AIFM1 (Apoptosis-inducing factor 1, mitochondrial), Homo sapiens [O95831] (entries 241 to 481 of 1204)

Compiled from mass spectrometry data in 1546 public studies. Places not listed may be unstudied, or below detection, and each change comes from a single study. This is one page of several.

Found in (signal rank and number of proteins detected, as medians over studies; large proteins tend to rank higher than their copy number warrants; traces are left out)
hepatocyte-like cells [no. 430 of 3300 (1 study)]
CHME3 cells [no. 460 of 3800 (1 study)]
HBLAK cells [no. 370 of 2400 (1 study)]
HEL92.1.7 cells [no. 580 of 5800 (1 study)]
skeletal muscle fibers [no. 350 of 2200 (7 studies, 150 to 400)]
SD-1 cells [no. 570 of 5700 (1 study)]
NUGC-4 cells [no. 370 of 2300 (1 study)]
H1688 cells [no. 360 of 2200 (1 study)]
HK-2 cells [no. 520 of 4600 (2 studies, 470 to 570)]
NB1 cells [no. 700 of 8300 (2 studies, 380 to 1000)]
mature monocyte-derived dendritic cells (Homo sapiens with human herpesvirus 2) [no. 470 of 3800 (1 study)]
PLB-985 cells [no. 590 of 5900 (1 study)]
H460 cells [no. 530 of 4800 (2 studies)]
Huh1 cells [no. 590 of 5900 (2 studies, 550 to 630)]
lymphoma cell lines [no. 740 of 9100 (1 study)]
PC-3 cells [no. 590 of 5800 (10 studies, middle half 400 to 670)]
prefrontal cortex [no. 550 of 5000 (2 studies, 460 to 640)]
neural stem cells [no. 710 of 8400 (2 studies, 410 to 1000)]
SNU-C5 cells [no. 700 of 8000 (1 study)]
OCI-AML5 cells [no. 600 of 5900 (1 study)]
pelvis [no. 580 of 5400 (1 study)]
Mono-Mac-6 cells [no. 600 of 6000 (1 study)]
choroid plexus organoids [no. 620 of 6300 (1 study)]
kidney tubular epithelial cells [no. 750 of 9200 (1 study)]
Calu-3 cells (Homo sapiens with Severe acute respiratory syndrome coronavirus 2) [no. 680 of 7400 (4 studies, 460 to 740)]
MCF7 cells [no. 510 of 4200 (35 studies, middle half 350 to 640)]
exocrine pancreas [no. 600 of 5800 (2 studies, 290 to 910)]
hepatic stellate cells [no. 630 of 6400 (1 study)]
PL-21 cells [no. 600 of 5700 (1 study)]
BT-474 cells [no. 600 of 5800 (4 studies, 340 to 1400)]
MOLT-4 cells [no. 590 of 5600 (2 studies, 460 to 720)]
MelJuSo cells [no. 560 of 5000 (2 studies, 440 to 690)]
A549 cells (Homo sapiens with Severe acute respiratory syndrome coronavirus 2) [no. 510 of 4100 (4 studies, 270 to 700)]
LM3 cells [no. 580 of 5300 (1 study)]
HMC3 cells [no. 720 of 8100 (2 studies, 560 to 880)]
KG-1a cells [no. 620 of 6000 (1 study)]
skeletal muscle myotubes [no. 470 of 3400 (2 studies, 100 to 840)]
MV4-11 cells [no. 640 of 6300 (6 studies, 500 to 1000)]
SK-N-BE(2) cells [no. 650 of 6600 (2 studies, 630 to 680)]
pelvis bone marrow [no. 600 of 5500 (1 study)]
Huh-7 Lunet cells [no. 420 of 2700 (1 study)]
CD8+ T cell clones [no. 430 of 2800 (1 study)]
SK-N-SH cells [no. 470 of 3300 (1 study)]
T47D cells [no. 530 of 4300 (8 studies, middle half 300 to 740)]
SK-BR-3 cells [no. 610 of 5600 (3 studies, 340 to 1600)]
tumor pericytes [no. 610 of 5600 (1 study)]
ME-1 cells [no. 620 of 5800 (1 study)]
cortical organoids [no. 570 of 4900 (4 studies, 540 to 730)]
TT cells [no. 740 of 8100 (1 study)]
bone marrow plasma cells [no. 580 of 4900 (2 studies, 360 to 790)]
OECM-1 cells [no. 670 of 6700 (1 study)]
fibroblasts (Homo sapiens with human cytomegalovirus) [no. 670 of 6600 (1 study)]
fibroblasts (Homo sapiens with Human betaherpesvirus 5) [no. 680 of 6900 (1 study)]
U937 cells [no. 600 of 5400 (6 studies, 340 to 970)]
colon mucosa [no. 500 of 3700 (4 studies, 450 to 740)]
patient-derived glioblastoma cells [no. 530 of 4100 (1 study)]
iPSC-derived neuronal cells [no. 720 of 7600 (1 study)]
luminal progenitor cells [no. 630 of 5800 (1 study)]
NB4 cells [no. 580 of 4900 (2 studies, 530 to 630)]
skeletal muscle [no. 380 of 2100 (17 studies, middle half 310 to 460)]
AsPC-1 cells [no. 530 of 4000 (3 studies, 230 to 1100)]
peripheral blood leukocytes [no. 530 of 4100 (1 study)]
middle temporal gyrus [no. 480 of 3200 (1 study)]
memory T cells [no. 620 of 5500 (1 study)]
SiHa cells (Homo sapiens with Human papillomavirus type 16) [no. 530 of 3900 (1 study)]
1411H cells [no. 380 of 2100 (1 study)]
skin mast cells [no. 460 of 2900 (1 study)]
KCNR cells [no. 790 of 8700 (1 study)]
HUVEC-CS cells [no. 650 of 5900 (1 study)]
anterior lens capsule [no. 620 of 5500 (1 study)]
HFFF-TERT fibroblasts (Homo sapiens with Human betaherpesvirus 5) [no. 710 of 7000 (2 studies, 460 to 970)]
MD55A3 cells [no. 750 of 7700 (1 study)]
MCF7-TR cells [no. 300 of 1300 (1 study)]
leukemic stem/progenitor cells [no. 760 of 7800 (1 study)]
MM6 cells [no. 660 of 5900 (1 study)]
pancreatic duct-like organoids [no. 620 of 5200 (2 studies, 600 to 640)]
SK-MEL-239 cells [no. 590 of 4700 (1 study)]
mobilized peripheral blood CD34+ cells [no. 790 of 8300 (1 study)]
lung tumor [no. 600 of 4700 (5 studies, 430 to 1000)]
iPSC-derived neural cells [no. 790 of 8300 (1 study)]
CD4+ T cells [no. 620 of 5200 (4 studies, 220 to 830)]
THP-1 cells (Homo sapiens with Semliki Forest virus) [no. 610 of 4900 (1 study)]
RKO cells [no. 650 of 5600 (8 studies, middle half 500 to 700)]
colorectal tumor [no. 550 of 4000 (5 studies, 340 to 910)]
stem cell-derived cerebral organoids [no. 650 of 5600 (1 study)]
type 2 skeletal muscle fibers [no. 380 of 1900 (1 study)]
ML-2 cells [no. 660 of 5800 (1 study)]
KG-1 cells [no. 680 of 6000 (1 study)]
Huh7 xenograft tumor (Homo sapiens with Mus musculus) [no. 580 of 4400 (1 study)]
CHLA-266 cells [no. 460 of 2700 (1 study)]
JHOC-5 cells [no. 730 of 6900 (2 studies, 650 to 810)]
C-28/I2 cells [no. 550 of 3800 (1 study)]
LNCaP AI cells [no. 730 of 6700 (1 study)]
craniopharyngioma [no. 530 of 3600 (1 study)]
Caco-2 cells (Homo sapiens with Severe acute respiratory syndrome coronavirus 2) [no. 630 of 5100 (4 studies, 420 to 700)]
A549 cells (Homo sapiens with Influenza B virus) [no. 650 of 5300 (1 study)]
DKFZ-BT66 cells [no. 670 of 5700 (1 study)]
mature monocyte-derived dendritic cells (Homo sapiens with human herpesvirus 1) [no. 550 of 3800 (1 study)]
monocyte-derived mature dendritic cells (Homo sapiens with Human alphaherpesvirus 2) [no. 560 of 3900 (1 study)]
type 1 skeletal muscle fibers [no. 390 of 1900 (1 study)]
gingival fibroblasts (Homo sapiens with Human alphaherpesvirus 1) [no. 640 of 5200 (1 study)]
Caco-2 cells [no. 600 of 4500 (7 studies, 300 to 1300)]
metastatic tumor [no. 410 of 2100 (1 study)]
HCC827 cells [no. 600 of 4500 (2 studies, 220 to 980)]
midbrain organoids [no. 600 of 4400 (2 studies, 490 to 710)]
RD cells [no. 800 of 7700 (2 studies, 540 to 1100)]
iPSC-derived cardiomyocyte differentiation culture [no. 600 of 4400 (1 study)]
T cells [no. 560 of 3700 (7 studies, 300 to 720)]
H4 cells [no. 650 of 5100 (1 study)]
iPSC-derived endothelial cells [no. 750 of 6700 (1 study)]
monocyte-derived macrophages [no. 570 of 3900 (10 studies, middle half 430 to 630)]
fibroblasts (Homo sapiens with Murine respirovirus) [no. 790 of 7300 (1 study)]
HT-29 cells [no. 780 of 7100 (6 studies, 310 to 1200)]
pancreatic stellate cells [no. 610 of 4200 (1 study)]
NCM460 cells [no. 340 of 1300 (1 study)]
dermal microvascular endothelial cells [no. 770 of 6700 (2 studies, 700 to 830)]
MKN cells [no. 440 of 2200 (1 study)]
colon [no. 620 of 4300 (8 studies, middle half 530 to 650)]
adipose tissue mast cells [no. 510 of 3000 (1 study)]
bone marrow [no. 590 of 3800 (2 studies, 580 to 590)]
Expi293F cells [no. 550 of 3400 (1 study)]
A-498 cells [no. 690 of 5300 (2 studies, 560 to 820)]
transplanted colon organoids [no. 650 of 4700 (1 study)]
terminal ileum [no. 370 of 1500 (1 study)]
SaOS-2 cells [no. 800 of 7000 (1 study)]
CD8+ CAR-T cells [no. 760 of 6400 (1 study)]
SK-N-SH cells (Homo sapiens with West Nile virus) [no. 540 of 3200 (1 study)]
naive T cells [no. 700 of 5400 (1 study)]
SK-N-SH cells (Homo sapiens with Japanese encephalitis virus) [no. 540 of 3200 (1 study)]
AC16 cells [no. 780 of 6500 (2 studies, 770 to 780)]
Ewing sarcoma cells [no. 820 of 7300 (1 study)]
D283 Med cells [no. 940 of 9600 (1 study)]
medulloblastoma [no. 850 of 7700 (2 studies, 520 to 1200)]
A375 cells [no. 730 of 5800 (15 studies, middle half 620 to 800)]
breast tumor [no. 590 of 3700 (8 studies, middle half 430 to 780)]
astrocytes (Homo sapiens with Human immunodeficiency virus 1 with Severe acute respiratory syndrome coronavirus 2) [no. 720 of 5600 (1 study)]
Patu-T cells [no. 510 of 2800 (1 study)]
monocyte-derived mature dendritic cells (Homo sapiens with Human alphaherpesvirus 1) [no. 610 of 3900 (1 study)]
Ewing sarcoma xenograft tumors (Homo sapiens with Mus musculus) [no. 730 of 5600 (1 study)]
pluripotent stem cells [no. 730 of 5600 (1 study)]
Mast97 cells [no. 910 of 8700 (1 study)]
A431 cells [no. 770 of 6200 (4 studies, 620 to 920)]
BE(2)-C cells [no. 720 of 5400 (2 studies, 340 to 1100)]
EOL-1 cells [no. 750 of 5900 (1 study)]
H4 neuroglioma cells [no. 580 of 3500 (1 study)]
QH cells [no. 590 of 3500 (1 study)]
colon submucosa/wall [no. 540 of 3000 (1 study)]
SK-N-BE(2) cells (Homo sapiens with Human alphaherpesvirus 3) [no. 740 of 5600 (1 study)]
LUHMES cells [no. 680 of 4700 (2 studies, 490 to 870)]
ascending colon [no. 470 of 2300 (1 study)]
SKOV3-IP1 cells [no. 790 of 6300 (1 study)]
SNU-387 cells [no. 790 of 6300 (2 studies, 600 to 980)]
NUGC cells [no. 470 of 2200 (1 study)]
iPSC-derived podocytes [no. 580 of 3400 (1 study)]
MM.1S cells [no. 750 of 5600 (8 studies, middle half 670 to 1000)]
intermediate monocytes [no. 640 of 4100 (1 study)]
visceral adipose tissue [no. 480 of 2300 (3 studies, 360 to 490)]
NCI-H838 cells [no. 560 of 3100 (1 study)]
cerebellum [no. 620 of 3700 (5 studies, 500 to 1800)]
pancreatic tumor epithelium [no. 570 of 3200 (1 study)]
CaOV3 cells [no. 720 of 5000 (1 study)]
A375R cells [no. 760 of 5600 (1 study)]
Kasumi-1 cells [no. 680 of 4500 (3 studies, 380 to 1600)]
SW1990 cells [no. 850 of 7000 (1 study)]
PNT1A cells [no. 740 of 5300 (1 study)]
MCF10A cells [no. 680 of 4500 (10 studies, middle half 620 to 950)]
MDA-MB-231-LM2 cells [no. 760 of 5600 (1 study)]
SKM-1 cells [no. 790 of 6000 (1 study)]
cerebral organoids [no. 770 of 5700 (8 studies, middle half 450 to 880)]
RMG-1 cells [no. 510 of 2500 (1 study)]
MOLM-13 cells [no. 710 of 4800 (4 studies, 600 to 1300)]
placenta barrier model [no. 850 of 7000 (1 study)]
LP-1 cells [no. 920 of 8100 (1 study)]
Ramos cells [no. 690 of 4500 (5 studies, 570 to 1100)]
honeycomb cyst airway [no. 610 of 3500 (1 study)]
monocyte-derived mature dendritic cells [no. 640 of 3900 (1 study)]
EA.hy926 cells [no. 920 of 7900 (2 studies, 710 to 1100)]
trophectoderm-like cells [no. 960 of 8600 (1 study)]
U-87 MG cells [no. 740 of 5200 (4 studies, 560 to 1700)]
MAST109 cells [no. 970 of 8700 (1 study)]
proximal colon [no. 410 of 1600 (1 study)]
synovial fibroblasts [no. 810 of 6000 (1 study)]
ovarian clear cell carcinoma cells [no. 820 of 6100 (1 study)]
MKL-1 cells (Homo sapiens with Merkel cell polyomavirus) [no. 660 of 3900 (1 study)]
Jurkat cells [no. 810 of 5900 (18 studies, middle half 690 to 1100)]
premotor cortex [no. 640 of 3700 (1 study)]
astrocytes (Homo sapiens with Severe acute respiratory syndrome coronavirus 2) [no. 790 of 5600 (1 study)]
HL-60 cells [no. 650 of 3800 (5 studies, 500 to 800)]
NP/inner annulus fibrosus [no. 330 of 990 (1 study)]
2102Ep cells [no. 600 of 3200 (1 study)]
induced pluripotent stem cells [no. 880 of 7000 (20 studies, middle half 620 to 930)]
differentiated neural progenitor cells [no. 820 of 5900 (1 study)]
RS4;11 cells [no. 810 of 5800 (1 study)]
NCI-H2030 cells [no. 800 of 5600 (2 studies, 760 to 840)]
LGG275 astrocytoma cells [no. 780 of 5300 (1 study)]
retina [no. 690 of 4100 (2 studies, 180 to 1200)]
HCA2 fibroblasts [no. 480 of 2000 (1 study)]
SUM159PT cells [no. 810 of 5600 (6 studies, 510 to 870)]
HaCaT cells [no. 760 of 4900 (6 studies, 540 to 1300)]
cerebral cortex [no. 800 of 5500 (5 studies, 620 to 1400)]
OE19 cells [no. 620 of 3200 (1 study)]
monocyte-derived dendritic cells [no. 500 of 2100 (1 study)]
PeTa cells [no. 660 of 3700 (1 study)]
A2780 cells [no. 860 of 6100 (4 studies, 580 to 920)]
distal colon [no. 440 of 1600 (1 study)]
WaGa cells (Homo sapiens with Merkel cell polyomavirus) [no. 710 of 4200 (1 study)]
SCC13 cells [no. 730 of 4400 (1 study)]
meningioma [no. 510 of 2100 (1 study)]
CD8+ T cells [no. 540 of 2400 (4 studies, 530 to 590)]
neuroblastoma cells [no. 580 of 2700 (2 studies, 330 to 820)]
DLD-1 cells [no. 680 of 3800 (9 studies, middle half 620 to 750)]
HFFF2 cells (Homo sapiens with Human betaherpesvirus 5) [no. 920 of 6800 (1 study)]
low-grade serous ovarian carcinoma cell lines [no. 820 of 5500 (1 study)]
embryoid bodies [no. 950 of 7200 (1 study)]
urinary bladder [no. 620 of 3100 (2 studies, 570 to 670)]
sperm [no. 640 of 3300 (8 studies, middle half 520 to 1300)]
intestinal organoid monolayers (Homo sapiens with microbial community) [no. 890 of 6300 (1 study)]
intestinal epithelial cell monolayers [no. 830 of 5500 (1 study)]
OCI-AML3 cells [no. 740 of 4300 (3 studies, 620 to 1300)]
subcutaneous adipose tissue [no. 630 of 3100 (4 studies, 500 to 960)]
A549-ACE2 cells (Homo sapiens with Severe acute respiratory syndrome-related coronavirus) [no. 850 of 5700 (1 study)]
TIG-3 cells [no. 920 of 6700 (1 study)]
NIH:OVCAR-3 cells [no. 800 of 4900 (1 study)]
THP-1 cells [no. 760 of 4400 (19 studies, middle half 560 to 910)]
A431/CCKBR cells [no. 680 of 3500 (1 study)]
neural progenitor cells [no. 870 of 5700 (5 studies, 390 to 1600)]
monocytes (Homo sapiens with Zika virus) [no. 610 of 2800 (1 study)]
Panc 10.05 cells [no. 850 of 5500 (1 study)]
CD34+ bone marrow cells [no. 740 of 4100 (1 study)]
QBI-293 cells [no. 960 of 7000 (1 study)]
H1975 cells [no. 630 of 3000 (1 study)]
diffuse intrinsic pontine glioma cells [no. 590 of 2600 (1 study)]
skull bone marrow [no. 770 of 4300 (1 study)]
HFF-1 cells (Homo sapiens with Human betaherpesvirus 5) [no. 830 of 5100 (1 study)]
CD3+ T cells [no. 650 of 3100 (1 study)]
mature monocyte-derived dendritic cells [no. 720 of 3800 (1 study)]
SW48 cells [no. 680 of 3400 (1 study)]
JeKo-1 cells [no. 870 of 5500 (1 study)]
intrahepatic cholangiocarcinoma cell lines [no. 610 of 2700 (1 study)]
ileum [no. 700 of 3500 (1 study)]
OE33 cells [no. 800 of 4600 (2 studies, 770 to 820)]